**Protein content of rat medial prefrontal cortex (rows 1–449 of 4492)**

Medial prefrontal cortex was dissected from Wistar Kyoto rats, a strain with inborn depression-like behaviour, and from comparison rats, and its proteins were measured by isobaric-tag mass spectrometry. The ranking pools all animals and describes the cortical proteome as a whole.

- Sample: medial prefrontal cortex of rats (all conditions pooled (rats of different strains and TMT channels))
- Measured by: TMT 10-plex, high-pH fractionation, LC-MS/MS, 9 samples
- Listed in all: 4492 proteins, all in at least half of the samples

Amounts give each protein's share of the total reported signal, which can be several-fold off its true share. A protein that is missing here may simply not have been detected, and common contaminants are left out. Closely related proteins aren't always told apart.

1. Actg1/Actb	4.9%
2. Tuba4a	3.9%
3. Aldoa	1.3%
4. Atp5f1a	1%
5. Eno1	0.95%
6. Tubb2a	0.95%
7. Hspa8	0.87%
8. H2bc1	0.84%
9. Atp1b1	0.8%
10. Snca	0.77%
11. Atp1a2	0.75%
12. Mbp	0.72%
13. Ywhae	0.67%
14. Mdh2	0.64%
15. Dpysl2	0.64%
16. Slc25a4	0.64%
17. Sptan1	0.62%
18. Sptbn1	0.55%
19. Dnm1	0.53%
20. Atp1a3	0.51%
21. Plp1	0.5%
22. Stxbp1	0.5%
23. Map2	0.47%
24. Pkm	0.47%
25. A0A0G2JSW3	0.46%
26. Ywhaz	0.44%
27. Dync1h1	0.42%
28. Hk1	0.42%
29. Cox4i1	0.41%
30. Ckb	0.41%
31. Syn1	0.4%
32. Aco2	0.4%
33. Cltc	0.39%
34. Glul	0.38%
35. Cfl1	0.37%
36. Camk2a	0.37%
37. Calm3/Calm2/Calm1	0.36%
38. Plec	0.35%
39. Gnao1	0.33%
40. Nsf	0.33%
41. Map1a	0.31%
42. Hsp90ab1	0.31%
43. Ppia	0.3%
44. Gap43	0.28%
45. H2afx	0.27%
46. Eef1a1	0.27%
47. Tpm3	0.27%
48. Sptbn2	0.26%
49. Glud1	0.26%
50. Hspd1	0.26%
51. Gpi	0.25%
52. Ywhag	0.25%
53. Pygb	0.25%
54. Rps27a/Ubb/Ubc	0.24%
55. Idh3a	0.23%
56. Map1b	0.23%
57. Ywhah	0.23%
58. Uchl1	0.23%
59. Mdh1	0.22%
60. Crmp1	0.22%
61. Vsnl1	0.22%
62. Pgk1	0.21%
63. Gfap	0.21%
64. Calr	0.21%
65. H4c2	0.21%
66. Got2	0.21%
67. Ap2a1	0.2%
68. Ank2	0.2%
69. Tpi1	0.2%
70. Cnp	0.2%
71. Sh3gl2	0.19%
72. Slc25a5	0.19%
73. Camk2b	0.19%
74. Hsp90aa1	0.19%
75. Slc1a2	0.19%
76. Cox6b1	0.19%
77. Bsn	0.19%
78. Prdx2	0.18%
79. Cs	0.18%
80. Atp5f1b	0.18%
81. Alb	0.18%
82. Pacsin1	0.18%
83. Vdac1	0.18%
84. Syt1	0.18%
85. Hspa4	0.18%
86. Myh10	0.18%
87. Macf1	0.18%
88. A0A0G2K1L8	0.18%
89. Snap25	0.17%
90. A0A0G2QC06	0.17%
91. Pdha1	0.17%
92. Atp6v1a	0.17%
93. Rac1	0.17%
94. Gapdh	0.17%
95. Ina	0.16%
96. Ncam1	0.16%
97. Syp	0.16%
98. Acat1	0.16%
99. Uqcrc2	0.16%
100. Tubb3	0.15%
101. Actn4	0.15%
102. Atp2a2	0.15%
103. Atp1a1	0.15%
104. Hpca	0.15%
105. Tuba1a/Tuba1c/Tuba3a	0.15%
106. H1-4	0.15%
107. Hspa9	0.14%
108. Dld	0.14%
109. Immt	0.14%
110. Nefm	0.14%
111. Atp6v0d1	0.14%
112. Actn1	0.14%
113. Pfkp	0.14%
114. Srcin1	0.14%
115. Nme2	0.14%
116. Wdr1	0.14%
117. Syn2	0.14%
118. Sucla2	0.14%
119. Atp5po	0.13%
120. Add1	0.13%
121. Cntn1	0.13%
122. Pebp1	0.13%
123. Atp6v1b2	0.13%
124. Park7	0.13%
125. Syngap1	0.13%
126. Myo5a	0.13%
127. Uqcrc1	0.12%
128. Rab1A	0.12%
129. Atp5pf	0.12%
130. Anxa6	0.12%
131. Tppp	0.12%
132. Got1	0.12%
133. Nckap1	0.12%
134. Uqcrq	0.12%
135. Pdhb	0.12%
136. Atp2b2	0.12%
137. Idh3B	0.12%
138. Sh3glb2	0.12%
139. Synj1	0.12%
140. Vim	0.11%
141. Atp6v1c1	0.11%
142. Rab3c	0.11%
143. Stx1b	0.11%
144. Crym	0.11%
145. Coro1a	0.11%
146. Tagln3	0.11%
147. Tomm70	0.11%
148. Epb41l3	0.11%
149. Cct8	0.11%
150. Dnm1l	0.11%
151. Gda	0.11%
152. Snap91	0.11%
153. Ndufs1	0.11%
154. Prkcb	0.11%
155. Opa1	0.1%
156. Arf1/Arf3/Arf2	0.1%
157. Sod1	0.1%
158. Nfasc	0.1%
159. Ckmt1	0.1%
160. Pdia3	0.1%
161. Stip1	0.1%
162. Ppp2r1a	0.1%
163. Ywhab	0.1%
164. Napb	0.1%
165. Hspe1	0.1%
166. Dynll2	0.1%
167. Ndufs5	0.098%
168. Ap2b1	0.098%
169. Dlg4	0.098%
170. Cand1	0.097%
171. Hspa5	0.097%
172. Nefl	0.097%
173. Slc25a22	0.097%
174. Camkv	0.096%
175. Slc25a3	0.096%
176. Map6	0.096%
177. Psd3	0.095%
178. Sdha	0.095%
179. Efhd2	0.095%
180. Dmxl2	0.095%
181. Ap2m1	0.095%
182. Cct5	0.094%
183. Dpysl5	0.094%
184. Tubb4b	0.094%
185. Eef2	0.092%
186. A0A0G2K8K0	0.092%
187. Dbn1	0.091%
188. Mapk1	0.091%
189. Prkcg	0.091%
190. Add2	0.09%
191. Ncam2	0.09%
192. Ndufs3	0.09%
193. Uba1	0.089%
194. Hsp90b1	0.088%
195. Aldh2	0.088%
196. Fasn	0.087%
197. Tmod2	0.087%
198. Mapt	0.087%
199. Nefh	0.087%
200. Cadps	0.086%
201. Sv2a	0.086%
202. Ppp3ca	0.086%
203. Phb2	0.085%
204. Dclk1	0.085%
205. Dlg2	0.085%
206. Npepps	0.085%
207. Rab10	0.085%
208. Tufm	0.085%
209. Eprs1	0.085%
210. Pgm1	0.085%
211. Gdi1	0.084%
212. Vcp	0.084%
213. Ap2a2	0.083%
214. Myh9	0.083%
215. Cct3	0.083%
216. Phb1	0.083%
217. Epb41l1	0.083%
218. Amph	0.083%
219. Slc17a7	0.082%
220. Cap2	0.082%
221. Rab3a	0.082%
222. Ahcy	0.081%
223. Acly	0.081%
224. Dlat	0.081%
225. Actn2	0.08%
226. Palm	0.08%
227. Pde2a	0.08%
228. Naaa	0.079%
229. Oxct1	0.079%
230. Fh	0.079%
231. Sod2	0.079%
232. Slc25a12	0.079%
233. Vapa	0.078%
234. Slc12a5	0.078%
235. Lrpprc	0.077%
236. Baiap2	0.077%
237. Ldha	0.077%
238. Gdi2	0.076%
239. Atp2b4	0.076%
240. Gsta3/Gsta5	0.076%
241. Plcb1	0.076%
242. Hspa12a	0.076%
243. Hspa4l	0.075%
244. Pfkm	0.074%
245. Lmna	0.074%
246. Rock2	0.073%
247. Gstm1	0.073%
248. Prkar2b	0.073%
249. Sdhb	0.073%
250. Pygm	0.073%
251. Tkt	0.072%
252. Canx	0.072%
253. Atp5if1	0.072%
254. Taldo1	0.071%
255. P56571, ES1 protein homolog, mitochondrial	0.071%
256. Mapre3	0.071%
257. Hnrnpa2b1	0.071%
258. Lrp1	0.071%
259. Eef1a2	0.07%
260. Cct6a	0.069%
261. Dctn1	0.069%
262. Pdcd6ip	0.069%
263. Hsph1	0.068%
264. Map2k1	0.068%
265. Aars1	0.068%
266. Atp6v0a1	0.067%
267. Arpc1a	0.067%
268. LOC683884	0.067%
269. Ncl	0.067%
270. Pcbp2	0.066%
271. Ogdh	0.066%
272. Erc2	0.065%
273. Aldoc	0.065%
274. Tpt1	0.065%
275. Rap1gds1	0.065%
276. Akr1b1	0.064%
277. Pitpna	0.064%
278. Rab6b	0.064%
279. Ppfia3	0.064%
280. Cacna2d1	0.064%
281. Apoe	0.064%
282. Cyfip2	0.063%
283. Bcan	0.063%
284. Arpc2	0.063%
285. Hnrnpk	0.063%
286. Hnrnpl	0.063%
287. Cplx2	0.062%
288. Ndufa4	0.062%
289. Atp5f1c	0.061%
290. Clasp2	0.061%
291. Atp5f1e	0.061%
292. Hnrnpu	0.06%
293. Usp9x	0.06%
294. Fahd2a	0.06%
295. Rad23b	0.06%
296. Gria2	0.059%
297. Septin5	0.059%
298. Lasp1	0.059%
299. Gls	0.059%
300. Ldhb	0.058%
301. Tln2	0.058%
302. Ywhaq	0.058%
303. Pclo	0.058%
304. Stx1a	0.058%
305. Ezr	0.058%
306. Sfxn3	0.058%
307. Ncan	0.058%
308. Cct4	0.057%
309. Eef1g	0.057%
310. Gnb1	0.057%
311. P4hb	0.056%
312. Ddb1	0.056%
313. Dctn2	0.056%
314. Capzb	0.056%
315. Slc25a11	0.056%
316. Stmn1	0.056%
317. Mpp2	0.056%
318. Aldh1l1	0.056%
319. Ak1	0.055%
320. Atp5pd	0.055%
321. Atp6v1d	0.055%
322. Clip2	0.055%
323. Kif5c	0.055%
324. Nptn	0.055%
325. Gstm7	0.055%
326. Homer1	0.055%
327. Clta	0.054%
328. Atp2b1	0.054%
329. Npm1	0.054%
330. Hnrnpa3	0.054%
331. Vdac2	0.054%
332. Pc	0.054%
333. Rtn3	0.053%
334. Ppp1r7	0.053%
335. Septin11	0.053%
336. Vcl	0.053%
337. Kpnb1	0.053%
338. Rpl3	0.052%
339. Rps7	0.052%
340. Napg	0.052%
341. Maob	0.051%
342. Psap	0.051%
343. Prkar2a	0.051%
344. Rack1	0.051%
345. Hadha	0.051%
346. Atp5mf	0.051%
347. Rbmxrtl/Rbmxl1	0.051%
348. Atp6v1e1	0.051%
349. Tpp2	0.051%
350. Rab8a	0.051%
351. Gpd1l	0.051%
352. Ube2n	0.051%
353. Prdx1	0.05%
354. Camk2d	0.05%
355. Tbcb	0.05%
356. Mt-co2	0.049%
357. Acsl6	0.049%
358. A1i3	0.049%
359. Ap3b2	0.049%
360. Fscn1	0.049%
361. Rab11b/Rab11a	0.049%
362. Sv2b	0.049%
363. Arhgdia	0.049%
364. Ddx5	0.049%
365. Oxr1	0.049%
366. Sirt2	0.049%
367. Tnr	0.049%
368. Brk1	0.049%
369. Ube2v1	0.049%
370. Myo18a	0.049%
371. Gstp1	0.049%
372. Phyhipl	0.048%
373. Hnrnpm	0.048%
374. Ppid	0.048%
375. Icam5	0.048%
376. Ndufa8	0.047%
377. Map1lc3a	0.047%
378. Glo1	0.047%
379. Cltb	0.047%
380. Atp6v1h	0.046%
381. Me3	0.046%
382. Atp5pb	0.046%
383. Rab14	0.046%
384. Gnaq	0.045%
385. Eea1	0.045%
386. Rhob	0.045%
387. Idh3g	0.045%
388. Eif4a2	0.045%
389. Actr2	0.045%
390. Cyc1	0.045%
391. Slc8a2	0.045%
392. Ank3	0.045%
393. Rps11	0.045%
394. Thop1	0.044%
395. Pura	0.044%
396. Sccpdh	0.044%
397. Dnm3	0.044%
398. Letm1	0.044%
399. Atic	0.044%
400. Yars1	0.044%
401. Asrgl1	0.044%
402. Gnai2	0.044%
403. Lgi1	0.044%
404. A0A0G2K7Q8	0.044%
405. Kif2a	0.043%
406. Abat	0.043%
407. Skp1	0.043%
408. Synpr	0.043%
409. Alcam	0.043%
410. Madd	0.043%
411. Cisd1	0.043%
412. Pgrmc1	0.043%
413. Idh2	0.043%
414. Akr1a1	0.043%
415. Plxna4	0.042%
416. Rps4x	0.042%
417. Rnpep	0.042%
418. Acp6	0.042%
419. Gstm5	0.042%
420. Matr3	0.042%
421. Ndufv1	0.042%
422. Ran/Rasl2-9	0.042%
423. Atp2b3	0.042%
424. Cct2	0.042%
425. Ddt	0.042%
426. H3-3b	0.042%
427. Epn1	0.042%
428. Cadm3	0.042%
429. A0A0G2JSV6	0.041%
430. Grm3	0.041%
431. Ogdhl	0.041%
432. Dst	0.041%
433. Lmnb1	0.041%
434. Cct7	0.041%
435. Anxa3	0.041%
436. Synpo	0.041%
437. Rpl5	0.041%
438. Hnrnpa1	0.041%
439. Gng13	0.04%
440. Gabra1	0.04%
441. Wdr37	0.04%
442. Osbpl1a	0.04%
443. Grin2b	0.04%
444. Erp29	0.04%
445. Arl8a	0.04%
446. Septin9	0.04%
447. Phf24	0.04%
448. Rheb	0.04%
449. Cdc42bpb	0.04%

Cytoskeletal and glycolytic proteins lead, followed by mitochondrial ATP synthase, sodium-pump subunits and synaptic proteins such as alpha-synuclein, Stxbp1 and synapsin-1. Haemoglobin ranks third, so blood retained in the tissue contributes noticeably to the list.